== Rattus norvegicus Lman2 (Lectin, mannose-binding 2) [B0BNG3] ==

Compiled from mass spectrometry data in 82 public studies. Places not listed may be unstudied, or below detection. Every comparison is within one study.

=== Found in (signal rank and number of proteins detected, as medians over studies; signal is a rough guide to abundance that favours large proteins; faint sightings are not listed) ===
* prostate: #150 of 3900 (1 study)
* R28 cells: #190 of 4200 (1 study)
* urine: #160 of 1900 (1 study)
* INS-1E cells: #340 of 6300 (2 studies, 240 to 440)
* submandibular gland: #320 of 4700 (1 study)
* Sertoli cells: #320 of 4400 (1 study)
* RCS cells: #280 of 3400 (1 study)
* spermatocytes: #360 of 4300 (1 study)
* biotube graft: #240 of 1600 (1 study)
* spermatids: #420 of 4200 (1 study)
* bone marrow mesenchymal stromal cells: #570 of 7300 (1 study)
* testis: #500 of 4400 (2 studies, 380 to 620)
* heart primordium: #640 of 7200 (1 study)
* primitive heart tube: #660 of 7100 (1 study)
* INS-1 cells: #580 of 5000 (1 study)
* NR8383 cells: #690 of 6000 (1 study)
* glomerulus: #740 of 6200 (1 study)
* astrocytes: #580 of 3700 (1 study)
* kidney: #790 of 6200 (4 studies, 47 to 940)
* cardiac fibroblasts: #530 of 2800 (1 study)
* cardiomyocytes: #660 of 4000 (3 studies, 580 to 720)
* kidney tubules: #820 of 5900 (1 study)
* cultured neuronal cells: #870 of 6300 (1 study)
* atrial cardiomyocytes: #770 of 4400 (1 study)
* liver: #710 of 3600 (8 studies, middle half 570 to 870)
* thymus: #730 of 3800 (1 study)
* cardiomyocyte-neuron co-culture: #600 of 2500 (1 study)
* cerebrospinal fluid: #320 of 730 (2 studies, 190 to 460)
* lung: #1100 of 7600 (2 studies, 1000 to 1100)
* neurointermediate lobe of pituitary: #1200 of 7400 (2 studies, 1100 to 1300)
* primary hepatocytes: #660 of 2200 (1 study)
* blood: #570 of 1400 (1 study)
* cochlea: #710 of 2000 (1 study)
* right atrium: #1300 of 5700 (1 study)
* liver microtissues: #500 of 880 (1 study)
* oligodendrocyte precursor cells: #1000 of 3400 (1 study)
* left atrium: #1300 of 5600 (1 study)
* skeletal muscle: #1000 of 3400 (1 study)
* left ventricle: #1300 of 5400 (1 study)
* right ventricle: #1300 of 5300 (1 study)
* PC12 cells: #1100 of 3600 (1 study)
* brain: #1200 of 3900 (3 studies, 1200 to 2200)
* trigeminal ganglion: #1500 of 4800 (1 study)
* heart: #1400 of 4500 (6 studies, 950 to 2700)
* heart left ventricle: #1300 of 3300 (4 studies, 960 to 1600)
* cortical neurons: #1300 of 3300 (2 studies, 1000 to 1600)
* ovary: #1200 of 2400 (1 study)
* cerebral cortex: #1500 of 3900 (1 study)
* colon: #1100 of 1800 (1 study)
* spinal cord: #2100 of 6700 (2 studies, 1700 to 2600)
* hippocampus: #2100 of 4600 (8 studies, middle half 2000 to 2500)
* medial amygdala: #2100 of 4500 (1 study)
* frontal cortex: #2400 of 5800 (2 studies, 1900 to 3000)
* medial prefrontal cortex: #2100 of 4500 (1 study)
* nucleus accumbens: #2800 of 5900 (2 studies, 2300 to 3300)
* neocortex: #2100 of 3300 (1 study)
* cerebellum molecular layer: #3300 of 5100 (1 study)

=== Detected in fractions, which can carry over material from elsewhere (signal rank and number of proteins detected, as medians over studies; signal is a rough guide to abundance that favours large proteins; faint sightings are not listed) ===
* L6 myoblasts, membranes: #120 of 6200 (1 study)
* INS-1E cells, membranes: #150 of 9300 (1 study)
* liver, microsomes: #360 of 5400 (1 study)
* INS-1E cells, nucleus: #570 of 9300 (1 study)
* cardiomyocytes, membranes and myofilaments: #270 of 1500 (1 study)
* hippocampus, synaptoneurosomes: #980 of 3800 (1 study)

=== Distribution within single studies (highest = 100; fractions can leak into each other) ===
* testis 100, kidney 73, lung 53, skeletal muscle 47
* liver 100, testis 94, kidney 56, brain 31
* fractions of INS-1E cells: membranes 100, whole 58, nucleus 45, cytoplasm 1

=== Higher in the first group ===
* BAC-LRRK2 G2019S vs wild type — urine of rats — 1.8x (n=8)

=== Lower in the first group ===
* thapsigargin 200 nM (24 h) vs untreated — rat INS-1E insulinoma cells — 1.9x (n=2)
* 3 days of differentiation vs undifferentiated myoblasts — membrane-enriched fraction of rat L6 myoblast cell line differentiated into myotubes — 1.4x (n=3)
* 7-day myotubes vs undifferentiated myoblasts — membrane-enriched fraction of rat L6 myoblast cell line differentiated into myotubes — 2x (n=3)
* pork protein diet vs casein diet — liver of male Sprague-Dawley rats — 2.1x (n=10)

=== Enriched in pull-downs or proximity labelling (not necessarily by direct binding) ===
* UV crosslinking vs no UV, after pacSph labelling — streptavidin pull-downs of pacSph-labelled sphingolipid-protein complexes from Sgpl1-knockout rat Ins1E cells — 2.9x (n=4, technical repeats)

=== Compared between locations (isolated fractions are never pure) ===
* brain vs liver — Rattus norvegicus — 3.1x lower (n=3)
* defect callus with scaffold vs contralateral bone, diabetic rats, 21 days — femoral bone tissue of rats — 1.4x lower (n=4)
* cytoplasm vs total lysate — Rattus norvegicus INS-1E cells — 49x lower (n=3)
* kidney vs liver — Rattus norvegicus — 1.8x lower (n=3)